== Equus caballus Acidic leucine-rich nuclear phosphoprotein 32 family member E-like protein (ANP32E) [A0A3Q2HZU7] ==

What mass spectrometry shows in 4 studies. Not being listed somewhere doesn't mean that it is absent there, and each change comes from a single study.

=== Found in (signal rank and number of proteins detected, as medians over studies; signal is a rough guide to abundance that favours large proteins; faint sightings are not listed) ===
• endometrium | no. 850 of 2000 (1 study)
• myofibroblasts | no. 1400 of 3200 (1 study)
• left ventricle | no. 1500 of 2700 (1 study)
• left atrium | no. 1900 of 3800 (2 studies, 840 to 2900)
• right atrium | no. 1900 of 3900 (2 studies, 890 to 3000)
• right ventricle | no. 2800 of 4600 (1 study)